== Epsin-3 (EPN3) in Homo sapiens [Q9H201] ==

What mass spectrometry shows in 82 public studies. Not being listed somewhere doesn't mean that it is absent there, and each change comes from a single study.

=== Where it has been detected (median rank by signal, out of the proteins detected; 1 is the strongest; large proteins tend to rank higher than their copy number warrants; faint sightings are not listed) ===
- stratum corneum; no. 1300 of 3500 (1 study)
- head and neck squamous cell carcinoma tumor; no. 2300 of 9200 (1 study)
- HMC3 cells; no. 2300 of 8200 (1 study)
- BT-474 cells; no. 2000 of 5800 (4 studies, 1300 to 4400)
- esophagus; no. 2700 of 6000 (1 study)
- induced neurons; no. 3000 of 7600 (1 study)
- iPSC-derived cardiomyocytes; no. 3700 of 11000 (1 study)
- Jurkat cells; no. 3400 of 8800 (2 studies, 1900 to 4900)
- VCaP cells; no. 3100 of 7100 (1 study)
- organotypic epidermis; no. 3000 of 6700 (1 study)
- BT-549 cells; no. 2800 of 4800 (1 study)
- skin; no. 2400 of 3400 (1 study)
- lymphoma cell lines; no. 3900 of 9100 (1 study)
- A549 cells; no. 3700 of 7800 (4 studies, 2500 to 5200)
- skin organoid epidermis; no. 3500 of 7100 (1 study)
- SUM159PT cells; no. 3200 of 5500 (1 study)
- LNCaP AI cells; no. 3600 of 6700 (1 study)
- N/TERT-1 keratinocytes; no. 3700 of 6900 (1 study)
- KYSE-270 cells; no. 4100 of 8300 (1 study)
- heart left ventricle; no. 3300 of 5500 (1 study)
- A2780 cells; no. 3900 of 7300 (1 study)
- LNCaP cells; no. 3800 of 6700 (3 studies, 3600 to 4300)
- MCF-7 cells; no. 3900 of 7200 (11 studies, middle half 3500 to 4500)
- Flp-In T-REx 293 cells; no. 4300 of 8300 (1 study)
- T47D cells; no. 3600 of 5700 (4 studies, 2200 to 3800)
- patient-derived tumoroids; no. 3900 of 6600 (1 study)
- SH-SY5Y cells; no. 4400 of 8600 (2 studies, 3800 to 5100)
- jejunal enteroids; no. 4000 of 6700 (1 study)
- iPSC-derived macrophages; no. 4700 of 9100 (1 study)
- CD4+ T cells; no. 4500 of 7700 (1 study)
- leukemic stem/progenitor cells; no. 4500 of 7800 (1 study)
- HCT116 cells; no. 4200 of 6600 (2 studies, 3000 to 5300)
- LPS141 cells; no. 4700 of 8200 (1 study)
- trophectoderm-like cells; no. 4800 of 8600 (1 study)
- cultured adipocytes; no. 4000 of 6000 (1 study)
- MIA PaCa-2 cells; no. 4300 of 6900 (2 studies, 3200 to 5400)
- MCF10A cells; no. 4400 of 6800 (2 studies, 3800 to 4900)
- A431 cells; no. 4800 of 8000 (2 studies, 4700 to 4900)
- mobilized peripheral blood CD34+ cells; no. 5000 of 8300 (1 study)
- colon organoids; no. 4600 of 6800 (1 study)
- cardiac organoids; no. 4500 of 6600 (1 study)
- NCI-H2030 cells; no. 5000 of 7900 (1 study)
- HepG2 cells; no. 5100 of 8100 (2 studies, 4700 to 5600)
- TIG-3 cells; no. 4700 of 6700 (1 study)
- A-498 cells; no. 4900 of 7400 (1 study)
- MCF7 and T47D cells; no. 5000 of 7400 (1 study)
- SW1463 cells; no. 5500 of 8600 (1 study)
- PSN1 cells; no. 5700 of 8900 (1 study)
- MDA-MB-231 cells; no. 5900 of 9400 (1 study)
- COR-L24 cells; no. 5800 of 8500 (1 study)
- prostate cancer cells; no. 6300 of 9600 (1 study)
- LS180 cells; no. 6900 of 11000 (1 study)

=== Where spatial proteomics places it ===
- mitochondrion (UniProt gives cytoplasm and perinuclear region); NCI-H1975 cells, NCI-H2009 cells, NCI-H727 cells

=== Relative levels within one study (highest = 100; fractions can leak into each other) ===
- biliary tract cancer cell lines 100, esophagus cancer cell lines 94, upper aerodigestive tract cancer cell lines 81, breast cancer cell lines 65, down to soft tissue cancer cell lines 8
- LCC2 cells 100, SK-BR-3 cells 84, MCF7 cells 84, HCC1954 cells 68, down to BT-549 cells 24
- T47D cells 100, HCC1419 cells 99, MCF7 cells 66, BT-20 cells 45, down to CAL-51 cells 22
- MDA-MB-453 cells 100, HCC1937 cells 98, SUM185PE cells 91, HCC1599 cells 85, down to MDA-MB-231 cells 40
- KYSE-270 cells 100, COR-L24 cells 19, SU.86.86 cells 18, TT cells 9
- NCI-H2030 cells 100, MCF7 cells 96, LPS141 cells 69, A431 cells 56, down to K562 cells 14

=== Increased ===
- surgically resected breast tissue from patients with triple-negative breast cancer | triple-negative breast tumor vs matched adjacent non-tumor tissue | 2.2x (n=9)
- human DU145 prostate cancer cells | GC7 vs untreated | 1.8x (n=3)
- human HCCLM3 hepatocellular carcinoma cells | TGFB1 (10 ng/mL, 48 h) vs untreated | 2.3x (n=3)
- human HT29 colorectal cancer cells | PHD2 and GSTP1 double knockout vs control | 1.5x (n=3)
- human Ff-I01 iPSCs differentiated into hepatocyte-like cells in 2D culture | day 4 of differentiation vs day 0 iPSCs | 1.6x (n=2)
- human SH-SY5Y neuroblastoma cells | differentiated vs undifferentiated, wild type | 1.6x (n=3)

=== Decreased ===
- human 22Rv1 prostate cancer cells vs human RWPE-1 benign prostate epithelial cells | 22Rv1 prostate cancer cells vs benign RWPE-1 cells, both in MEM | 3.2x (n=3)
- human CHLA-10 Ewing sarcoma cells with doxycycline-inducible EWSR1-FLI1 shRNA | doxycycline-induced EWSR1-FLI1 knockdown vs untreated | 2.7x (n=3)
- cultured human cells | covalent PIN1 inhibitor CL41 vs DMSO | 1.3x (n=2)
- human induced pluripotent stem cells differentiated into keratinocytes in culture | passage 0 vs day 17 of differentiation | 2.1x (n=5)
- human LNCaP cells grown in charcoal-stripped serum medium | 10 nM R1881 vs ethanol vehicle | 1.6x (n=3)
- early-stage non-small cell lung cancer tumours | large cell neuroendocrine carcinoma vs adenocarcinoma | 1.6x (n=10)
- human RD-ES Ewing sarcoma cells with doxycycline-inducible EWSR1-FLI1 shRNA | doxycycline-induced EWSR1-FLI1 knockdown vs untreated | 1.6x (n=3)
- skin tape strips from adults with moderate-to-severe atopic dermatitis, abrocitinib arm | abrocitinib 4 weeks vs before treatment, lesional skin | 1.6x (n=11)
- tissue-engineered human veins | reconditioning with whole blood vs decellularized | 2.7x (n=15)

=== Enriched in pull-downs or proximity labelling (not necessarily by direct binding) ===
- immunoprecipitates from human induced pluripotent stem cells | anti-G9a pull-down vs control IgG pull-down | quantified only in G9a IP (n=3, technical repeats)

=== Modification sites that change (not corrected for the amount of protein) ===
- S163 phosphorylation (Q9H201): human HaCaT cells | 10% serum (10 min) vs untreated | 2.1x lower (n=4)
- S169 phosphorylation (Q9H201): human BT-474 cells | 10% serum (10 min) vs untreated | 22x lower (n=4)
- S184 phosphorylation (Q9H201): human NCI-H358 lung cancer cells | MRTX1257 (24 h) vs DMSO | 1.8x higher (n=4)
- S358 phosphorylation (Q9H201): human DLD-1 cells | 10% serum (10 min) vs untreated | 4.5x lower (n=4)
- S393 phosphorylation (Q9H201): human BT-474 cells | 10% serum (10 min) vs untreated | 2.2x higher (n=4)
- S393 phosphorylation (Q9H201): human DLD-1 cells | 10% serum (10 min) vs untreated | 5.4x higher (n=4)
- S393 phosphorylation (Q9H201): human NCI-H358 lung cancer cells | MRTX1257 (24 h) vs DMSO | 1.5x lower (n=4)
- S393 phosphorylation (Q9H201): human HaCaT cells | 10% serum (10 min) vs untreated | 4x higher (n=4)
- S393 phosphorylation (Q9H201): human MCF7 breast cancer cells | EGF 5 nM (10 min) vs unstimulated in TAMR cells | 7x higher (n=3)
- S393 phosphorylation (Q9H201): human ML-1 cells | 10% serum (10 min) vs untreated | 3x higher (n=4)
- S393 phosphorylation (Q9H201): human pancreatic islets from an organ donor | GLP-1 (100 nM) vs buffer with 10 mM glucose | 1.7x lower (n=4)
- S449 phosphorylation (Q9H201): human pancreatic islets from an organ donor | GLP-1 (100 nM) vs buffer with 10 mM glucose | 13x higher (n=4)
- S460 phosphorylation (Q9H201): human HaCaT cells | 10% serum (10 min) vs untreated | 2.7x lower (n=4)
- S460 phosphorylation (Q9H201): human MCF-7 breast cancer cells | FGF4 (1 h) vs untreated | 4.8x lower (n=3)
- T495 phosphorylation (Q9H201): human DLD-1 cells | 10% serum (10 min) vs untreated | 1.6x lower (n=4)
- T495 phosphorylation (Q9H201): human NCI-H358 lung cancer cells | MRTX1257 (24 h) vs DMSO | 1.6x higher (n=4)
- T495 phosphorylation (Q9H201): human HaCaT cells | 10% serum (10 min) vs untreated | 1.6x lower (n=4)
- T495 phosphorylation (Q9H201): human ML-1 cells | 10% serum (10 min) vs untreated | 1.9x lower (n=4)
- T495 phosphorylation (Q9H201): human SW837 colorectal cancer cells | MRTX1257 (24 h) vs DMSO | 1.3x higher (n=4)